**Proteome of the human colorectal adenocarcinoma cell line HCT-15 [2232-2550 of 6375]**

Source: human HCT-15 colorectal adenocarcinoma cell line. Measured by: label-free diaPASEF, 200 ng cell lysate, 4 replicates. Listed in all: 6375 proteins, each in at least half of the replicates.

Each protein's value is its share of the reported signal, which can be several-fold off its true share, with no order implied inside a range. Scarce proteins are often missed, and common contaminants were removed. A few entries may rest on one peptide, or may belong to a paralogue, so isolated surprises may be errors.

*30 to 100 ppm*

| gene | name |
| --- | --- |
| ABCB1 | ATP-dependent translocase ABCB1 |
| ACTN1 | Alpha-actinin-1 |
| ACTR1B | Beta-centractin |
| ACTR2 | Actin-related protein 2 |
| ADAR | Double-stranded RNA-specific adenosine deaminase |
| ADRM1 | Proteasomal ubiquitin receptor ADRM1 |
| AFG3L2 | Mitochondrial inner membrane m-AAA protease component AFG3L2 |
| AKAP1 | A-kinase anchor protein 1, mitochondrial |
| AKIRIN2 | Akirin-2 |
| AKR1E2 | 1,5-anhydro-D-fructose reductase |
| AKR7A2 | Aflatoxin B1 aldehyde reductase member 2 |
| AKT1 | RAC-alpha serine/threonine-protein kinase |
| ALDH1A3 | Retinaldehyde dehydrogenase 3 |
| ALDH1B1 | Aldehyde dehydrogenase X, mitochondrial |
| ALDH2 | Aldehyde dehydrogenase, mitochondrial |
| ALDH7A1 | Alpha-aminoadipic semialdehyde dehydrogenase |
| ALG13 | UDP-N-acetylglucosamine transferase subunit ALG13 |
| ALG2 | Alpha-1,3/1,6-mannosyltransferase ALG2 |
| AP1B1 | AP-1 complex subunit beta-1 |
| AP3S1 | AP-3 complex subunit sigma-1 |
| APEH | Acylamino-acid-releasing enzyme |
| APLP2 | Amyloid beta precursor like protein 2 |
| ARHGAP17 | Rho GTPase-activating protein 17 |
| ASPH | Aspartyl/asparaginyl beta-hydroxylase |
| ATG12 | Ubiquitin-like protein ATG12 |
| ATP5F1E/ATP5F1EP2 | ATP synthase F(1) complex subunit epsilon, mitochondrial |
| ATP5MK | ATP synthase F(0) complex subunit k, mitochondrial |
| ATP6V1E1 | V-type proton ATPase subunit E 1 |
| ATXN10 | Ataxin-10 |
| ATXN1L | Ataxin-1-like |
| ATXN7L3B | Ataxin-7-like protein 3B |
| B3GAT3 | Galactosylgalactosylxylosylprotein 3-beta-glucuronosyltransferase 3 |
| B3GNT2 | N-acetyllactosaminide beta-1,3-N-acetylglucosaminyltransferase 2 |
| B3GNT3 | N-acetyllactosaminide beta-1,3-N-acetylglucosaminyltransferase 3 |
| BAIAP2L1 | BAR/IMD domain-containing adapter protein 2-like 1 |
| BBC3 | Bcl-2-binding component 3, isoforms 1/2 |
| BET1 | BET1 homolog |
| BICD2 | Protein bicaudal D homolog 2 |
| BIN3 | Bridging integrator 3 |
| BORCS6 | BLOC-1-related complex subunit 6 |
| C11orf52 | Uncharacterized protein C11orf52 |
| C5orf22 | UPF0489 protein C5orf22 |
| CACNA2D2 | Voltage-dependent calcium channel subunit alpha-2/delta-2 |
| CALCOCO2 | Calcium-binding and coiled-coil domain-containing protein 2 |
| CARS1 | Cysteine--tRNA ligase, cytoplasmic |
| CASC3 | Protein CASC3 |
| CCDC181 | Coiled-coil domain-containing protein 181 |
| CCDC25 | Coiled-coil domain-containing protein 25 |
| CCDC43 | Coiled-coil domain-containing protein 43 |
| CCDC91 | Coiled-coil domain-containing protein 91 |
| CD47 | Leukocyte surface antigen CD47 |
| CDKN1C | Cyclin-dependent kinase inhibitor 1C |
| CEP170 | Centrosomal protein of 170 kDa |
| CEP170B | Centrosomal protein of 170 kDa protein B |
| CEP43 | Centrosomal protein 43 |
| CHTF8 | Chromosome transmission fidelity protein 8 homolog |
| CINP | Cyclin-dependent kinase 2-interacting protein |
| CISD1 | CDGSH iron-sulfur domain-containing protein 1 |
| CLDN3 | Claudin-3 |
| CLIC3 | Chloride intracellular channel protein 3 |
| CLIC5 | Chloride intracellular channel protein 5 |
| CLTC | Clathrin heavy chain 1 |
| CLUH | Clustered mitochondria protein homolog |
| CNOT2 | CCR4-NOT transcription complex subunit 2 |
| CNOT3 | CCR4-NOT transcription complex subunit 3 |
| COL6A1 | Collagen alpha-1(VI) chain |
| COLGALT1 | Procollagen galactosyltransferase 1 |
| COMMD4 | COMM domain-containing protein 4 |
| COPS2 | COP9 signalosome complex subunit 2 |
| CORO1C | Coronin-1C |
| CPVL | Probable serine carboxypeptidase CPVL |
| CRACD | Capping protein-inhibiting regulator of actin dynamics |
| CRTAP | Cartilage-associated protein |
| CSDE1 | Cold shock domain-containing protein E1 |
| CSNK2A1 | Casein kinase II subunit alpha |
| CSPG4 | Chondroitin sulfate proteoglycan 4 |
| CSPP1 | Centrosome and spindle pole-associated protein 1 |
| CST6 | Cystatin-M |
| DAD1 | Dolichyl-diphosphooligosaccharide--protein glycosyltransferase subunit DAD1 |
| DCAF16 | DDB1- and CUL4-associated factor 16 |
| DDX42 | ATP-dependent RNA helicase DDX42 |
| DGCR6L | Protein DGCR6L |
| DIAPH1 | Protein diaphanous homolog 1 |
| DMTN | Dematin |
| DYNC1I2 | Cytoplasmic dynein 1 intermediate chain 2 |
| EBAG9 | Receptor-binding cancer antigen expressed on SiSo cells |
| ECHDC1 | Ethylmalonyl-CoA decarboxylase |
| EGFL7 | Epidermal growth factor-like protein 7 |
| EIF3D | Eukaryotic translation initiation factor 3 subunit D |
| EIF4G3 | Eukaryotic translation initiation factor 4 gamma 3 |
| ENDOD1 | Endonuclease domain-containing 1 protein |
| ENOPH1 | Enolase-phosphatase E1 |
| EPHA2 | Ephrin type-A receptor 2 |
| EYA4/EYA1 | Protein phosphatase EYA4 |
| FAM117A | Protein FAM117A |
| FAM117B | Protein FAM117B |
| FAM234B | Protein FAM234B |
| FAM76B | Protein FAM76B |
| FARSA | Phenylalanine--tRNA ligase alpha subunit |
| FKBP15 | FK506-binding protein 15 |
| FKBP1B | Peptidyl-prolyl cis-trans isomerase FKBP1B |
| FNBP1L | Formin-binding protein 1-like |
| FOLR1 | Folate receptor alpha |
| FTSJ1 | tRNA (cytidine(32)/guanosine(34)-2'-O)-methyltransferase |
| GART | Trifunctional purine biosynthetic protein adenosine-3 |
| GATAD2A | Transcriptional repressor p66-alpha |
| GDF15 | Growth/differentiation factor 15 |
| GLUD1 | Glutamate dehydrogenase 1, mitochondrial |
| GLUL | Glutamine synthetase |
| GMPS | GMP synthase [glutamine-hydrolyzing] |
| GPATCH11 | G patch domain-containing protein 11 |
| GPRC5A | Retinoic acid-induced protein 3 |
| GTF2B | Transcription initiation factor IIB |
| HADHB | Trifunctional enzyme subunit beta, mitochondrial |
| HDAC1 | Histone deacetylase 1 |
| HEMK2 | Methyltransferase HEMK2 |
| HSPBP1 | Hsp70-binding protein 1 |
| IFT46 | Intraflagellar transport protein 46 homolog |
| IGF2BP2 | Insulin-like growth factor 2 mRNA-binding protein 2 |
| IPO7 | Importin-7 |
| IRS1 | Insulin receptor substrate 1 |
| ISOC1 | Isochorismatase domain-containing protein 1 |
| IST1 | IST1 homolog |
| JAG2 | Protein jagged-2 |
| JMJD8 | JmjC domain-containing protein 8 |
| KAT8 | Histone acetyltransferase KAT8 |
| KIF5B | Kinesin-1 heavy chain |
| KPNA7 | Importin subunit alpha-8 |
| LAMB2 | Laminin subunit beta-2 |
| LANCL1 | Glutathione S-transferase LANCL1 |
| LARP1 | La-related protein 1 |
| LARP4 | La-related protein 4 |
| LIN52 | Protein lin-52 homolog |
| LLPH | Protein LLP homolog |
| LNPK | Endoplasmic reticulum junction formation protein lunapark |
| LSM2 | U6 snRNA-associated Sm-like protein LSm2 |
| LTA4H | Leukotriene A-4 hydrolase |
| LTBP3 | Latent-transforming growth factor beta-binding protein 3 |
| LTBP4 | Latent-transforming growth factor beta-binding protein 4 |
| LYN | Tyrosine-protein kinase Lyn |
| MAP1LC3B2/MAP1LC3B | Microtubule-associated protein 1 light chain 3 beta 2 |
| MAPK1 | Mitogen-activated protein kinase 1 |
| MAT2A | S-adenosylmethionine synthase isoform type-2 |
| MCM4 | DNA replication licensing factor MCM4 |
| MCMBP | Mini-chromosome maintenance complex-binding protein |
| ME1 | NADP-dependent malic enzyme |
| MED7 | Mediator of RNA polymerase II transcription subunit 7 |
| MEF2D | Myocyte-specific enhancer factor 2D |
| MELTF | Melanotransferrin |
| MEPCE | 7SK snRNA methylphosphate capping enzyme |
| MGMT | Methylated-DNA--protein-cysteine methyltransferase |
| Mgu | Uroporphyrinogen-III synthase |
| MMAB | Corrinoid adenosyltransferase MMAB |
| MPHOSPH10 | U3 small nucleolar ribonucleoprotein protein MPP10 |
| MPRIP | Myosin phosphatase Rho-interacting protein |
| MRFAP1L2 | MORF4 family associated protein 1 like 2 |
| MRPL23 | Large ribosomal subunit protein uL23m |
| MRPL30 | Large ribosomal subunit protein uL30m |
| MRPL32 | Large ribosomal subunit protein bL32m |
| MRPL39 | Large ribosomal subunit protein mL39 |
| MRPL40 | Large ribosomal subunit protein mL40 |
| MRPL46 | Large ribosomal subunit protein mL46 |
| MRPS18C | Small ribosomal subunit protein bS18m |
| MRPS27 | Small ribosomal subunit protein mS27 |
| MRRF | Ribosome-recycling factor, mitochondrial |
| MRTFA | Myocardin-related transcription factor A |
| MT1E | Metallothionein-1E |
| MTX2 | Metaxin-2 |
| MYDGF | Myeloid-derived growth factor |
| NAMPT | Nicotinamide phosphoribosyltransferase |
| NANS | N-acetylneuraminate-9-phosphate synthase |
| NCOA3 | Nuclear receptor coactivator 3 |
| NDUFA10 | NADH dehydrogenase [ubiquinone] 1 alpha subcomplex subunit 10, mitochondrial |
| NDUFAF8 | NADH dehydrogenase [ubiquinone] 1 alpha subcomplex assembly factor 8 |
| NDUFB3 | NADH dehydrogenase [ubiquinone] 1 beta subcomplex subunit 3 |
| NDUFB9 | NADH dehydrogenase [ubiquinone] 1 beta subcomplex subunit 9 |
| NDUFS1 | NADH-ubiquinone oxidoreductase 75 kDa subunit, mitochondrial |
| NDUFS7 | NADH dehydrogenase [ubiquinone] iron-sulfur protein 7, mitochondrial |
| NHERF2 | Na(+)/H(+) exchange regulatory cofactor NHE-RF2 |
| NICOL1 | NELL2-interacting cell ontogeny regulator 1 |
| NOL7 | U3 small nucleolar RNA-associated protein NOL7 |
| NOMO1 | BOS complex subunit NOMO1 |
| NOSIP | Nitric oxide synthase-interacting protein |
| NOTCH3 | Neurogenic locus notch homolog protein 3 |
| NUDCD3 | NudC domain-containing protein 3 |
| NUDT4 | Diphosphoinositol polyphosphate phosphohydrolase 2 |
| NUP153 | Nuclear pore complex protein Nup153 |
| OPTN | Optineurin |
| OVCA2 | Esterase OVCA2 |
| PAGR1 | PAXIP1-associated glutamate-rich protein 1 |
| PALM3 | Paralemmin-3 |
| PAPOLA | Poly(A) polymerase alpha |
| PARP1 | Poly [ADP-ribose] polymerase 1 |
| PCLAF | PCNA-associated factor |
| PDCL | Phosducin-like protein |
| PDZD11 | PDZ domain-containing protein 11 |
| PGD | 6-phosphogluconate dehydrogenase, decarboxylating |
| PHACTR4 | Phosphatase and actin regulator 4 |
| PHC3 | Polyhomeotic-like protein 3 |
| PHF10 | PHD finger protein 10 |
| PKNOX1 | Homeobox protein PKNOX1 |
| PLEKHO2 | Pleckstrin homology domain-containing family O member 2 |
| POGZ | Pogo transposable element with ZNF domain |
| PPP1R10 | Serine/threonine-protein phosphatase 1 regulatory subunit 10 |
| PRKRIP1 | PRKR-interacting protein 1 |
| PROSER3 | Proline and serine-rich protein 3 |
| PSMA6 | Proteasome subunit alpha type-6 |
| PSMC5 | 26S proteasome regulatory subunit 8 |
| PSMD5 | 26S proteasome non-ATPase regulatory subunit 5 |
| PSMD6 | 26S proteasome non-ATPase regulatory subunit 6 |
| PTPA | Serine/threonine-protein phosphatase 2A activator |
| PTPN12 | Tyrosine-protein phosphatase non-receptor type 12 |
| PTPRG | Receptor-type tyrosine-protein phosphatase gamma |
| PTPRJ | Receptor-type tyrosine-protein phosphatase eta |
| QARS1 | Glutamine--tRNA ligase |
| QSOX2 | Sulfhydryl oxidase 2 |
| R3HDM1 | R3H domain-containing protein 1 |
| RAB11FIP5 | Rab11 family-interacting protein 5 |
| RAB22A | Ras-related protein Rab-22A |
| RAB9A | Ras-related protein Rab-9A |
| RABGGTB | Geranylgeranyl transferase type-2 subunit beta |
| RACGAP1 | Rac GTPase-activating protein 1 |
| RAD21 | Double-strand-break repair protein rad21 homolog |
| RAP1GDS1 | Rap1 GTPase-GDP dissociation stimulator 1 |
| RAVER1 | Ribonucleoprotein PTB-binding 1 |
| RBCK1 | RanBP-type and C3HC4-type zinc finger-containing protein 1 |
| RBM12 | RNA-binding protein 12 |
| RBM27 | RNA-binding protein 27 |
| RBP1 | Retinol-binding protein 1 |
| RCN2 | Reticulocalbin-2 |
| REEP5 | Receptor expression-enhancing protein 5 |
| REEP6 | Receptor expression-enhancing protein 6 |
| RFFL | E3 ubiquitin-protein ligase rififylin |
| RFXANK | DNA-binding protein RFXANK |
| RNF138 | E3 ubiquitin-protein ligase RNF138 |
| RNF167 | E3 ubiquitin-protein ligase RNF167 |
| RPL36A | Large ribosomal subunit protein eL42 |
| RPS23 | Small ribosomal subunit protein uS12 |
| RPS27L | Ribosomal protein eS27-like |
| RRAS2 | Ras-related protein R-Ras2 |
| RRP9 | U3 small nucleolar RNA-interacting protein 2 |
| RSRC2 | Arginine/serine-rich coiled-coil protein 2 |
| RUFY3 | Protein RUFY3 |
| RUVBL2 | RuvB-like 2 |
| RWDD1 | RWD domain-containing protein 1 |
| SAE1 | SUMO-activating enzyme subunit 1 |
| SAP130 | Histone deacetylase complex subunit SAP130 |
| SCNN1B | Epithelial sodium channel subunit beta |
| SDHAF3 | Succinate dehydrogenase assembly factor 3, mitochondrial |
| SEPTIN2 | Septin-2 |
| SERF2 | Small EDRK-rich factor 2 |
| SERPINB6 | Serpin B6 |
| SH3BP5 | SH3 domain-binding protein 5 |
| SLAIN2 | SLAIN motif-containing protein 2 |
| SLC39A14 | Metal cation symporter ZIP14 |
| SLC4A7 | Sodium bicarbonate cotransporter 3 |
| SLPI | Antileukoproteinase |
| SNRNP200 | U5 small nuclear ribonucleoprotein 200 kDa helicase |
| SNRPE | Small nuclear ribonucleoprotein E |
| SNX16 | Sorting nexin-16 |
| SNX2 | Sorting nexin-2 |
| SOWAHC | Ankyrin repeat domain-containing protein SOWAHC |
| SP6 | Transcription factor Sp6 |
| SPECC1 | Cytospin-B |
| SPRED1 | Sprouty-related, EVH1 domain-containing protein 1 |
| SPTBN1 | Spectrin beta chain, non-erythrocytic 1 |
| SRP19 | Signal recognition particle 19 kDa protein |
| ST3GAL5 | Lactosylceramide alpha-2,3-sialyltransferase |
| STAM2 | Signal transducing adapter molecule 2 |
| STIM1 | Stromal interaction molecule 1 |
| STX10 | Syntaxin-10 |
| STX3 | Syntaxin-3 |
| STX4 | Syntaxin-4 |
| SULT1A1 | Sulfotransferase 1A1 |
| SUMF1 | Formylglycine-generating enzyme |
| SVBP | Small vasohibin-binding protein |
| SYNRG | Synergin gamma |
| TATDN1 | Deoxyribonuclease TATDN1 |
| TBCB | Tubulin-folding cofactor B |
| TESC | Calcineurin B homologous protein 3 |
| TGFB1I1 | Transforming growth factor beta-1-induced transcript 1 protein |
| THYN1 | Thymocyte nuclear protein 1 |
| TIMM50 | Mitochondrial import inner membrane translocase subunit TIM50 |
| TMEM258 | Dolichyl-diphosphooligosaccharide--protein glycosyltransferase subunit TMEM258 |
| TMEM9B | Transmembrane protein 9B |
| TNFRSF10D | Tumor necrosis factor receptor superfamily member 10D |
| TOP1 | DNA topoisomerase 1 |
| TOR1AIP1 | Torsin-1A-interacting protein 1 |
| TOX2 | TOX high mobility group box family member 2 |
| TPPP | Tubulin polymerization-promoting protein |
| TRA2A | Transformer-2 protein homolog alpha |
| TRAK1 | Trafficking kinesin-binding protein 1 |
| TRIM44 | Tripartite motif-containing protein 44 |
| TRMT10C | tRNA methyltransferase 10 homolog C |
| TTC17 | Tetratricopeptide repeat protein 17 |
| TUBA4B | Tubulin-like protein alpha-4B |
| TUBG1 | Tubulin gamma-1 chain |
| UBAC1 | Ubiquitin-associated domain-containing protein 1 |
| UBE2Q1 | Ubiquitin-conjugating enzyme E2 Q1 |
| UFD1 | Ubiquitin recognition factor in ER-associated degradation protein 1 |
| UPF1 | Regulator of nonsense transcripts 1 |
| UQCC6 | Ubiquinol-cytochrome c reductase complex assembly factor 6 |
| USP5 | Ubiquitin carboxyl-terminal hydrolase 5 |
| VAMP2 | Vesicle-associated membrane protein 2 |
| VDAC3 | Non-selective voltage-gated ion channel VDAC3 |
| WARS1 | Tryptophan--tRNA ligase, cytoplasmic |
| WASHC3 | WASH complex subunit 3 |
| WRNIP1 | ATPase WRNIP1 |
| XPNPEP3 | Xaa-Pro aminopeptidase 3 |
| YKT6 | Synaptobrevin homolog YKT6 |
| ZBTB7A | Zinc finger and BTB domain-containing protein 7A |
| ZBTB7B | Zinc finger and BTB domain-containing protein 7B |
| ZC3H18 | Zinc finger CCCH domain-containing protein 18 |
| ZC3H8 | Zinc finger CCCH domain-containing protein 8 |
| ZFAND2B | AN1-type zinc finger protein 2B |
| ZNF195 | Zinc finger protein 195 |
| ZNF593 | Zinc finger protein 593 |
| ZNF787 | Zinc finger protein 787 |
| ZNF8 | Zinc finger protein 8 |